FREE1, Protein FREE1 in Arabidopsis thaliana

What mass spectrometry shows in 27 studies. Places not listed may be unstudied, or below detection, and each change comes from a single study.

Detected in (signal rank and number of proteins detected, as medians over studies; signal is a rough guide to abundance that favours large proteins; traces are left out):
• leaf — rank 1200 of 3000 (3 studies, 910 to 2200)
• cell suspension culture — rank 1800 of 4800 (1 study)
• cultured cells — rank 1700 of 3500 (3 studies, 1700 to 3800)
• root — rank 2300 of 6200 (4 studies, 1900 to 4200)
• seedling — rank 2300 of 5400 (9 studies, middle half 1600 to 2900)
• shoot — rank 2000 of 3700 (1 study)
• rosette — rank 2000 of 3100 (2 studies, 1700 to 2300)
• mature pollen — rank 2400 of 3700 (1 study)
• seed — rank 3800 of 7800 (1 study)
• whole plant — rank 3200 of 4900 (3 studies, 2500 to 3400)

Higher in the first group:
• roots of 14-day-old Arabidopsis thaliana seedlings grown on MS Gelzan plates | proUBQ10::sfGFP-MfnG (OMY-producing) vs wild type | 1.6x (n=3)
• seeds of Arabidopsis thaliana accession Cvi-0 vs seeds of Arabidopsis thaliana accession Col-0 | Cvi-0 vs Col-0, imbibed seeds, polysomal fraction | 2.7x (n=3)

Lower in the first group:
• seeds of Arabidopsis thaliana accession Col-0 | imbibed (48 h) vs freshly harvested seeds, polysomal fraction | 4.6x (n=3)
• whole seedlings of Arabidopsis thaliana Col-0 grown 3 days in the dark | 24 h white light vs 0 h (etiolated) | 1.5x (n=3)
• whole seedlings of Arabidopsis thaliana Col-0 grown 3 days in the dark | 72 h white light vs 0 h (etiolated) | 2x (n=3)
• Arabidopsis thaliana Col-0 plants | carbon starvation vs control with carbon | 2.3x (n=4)
• Arabidopsis thaliana plants | carbon starvation vs control with carbon, in atg7 knockout | 1.7x (n=4)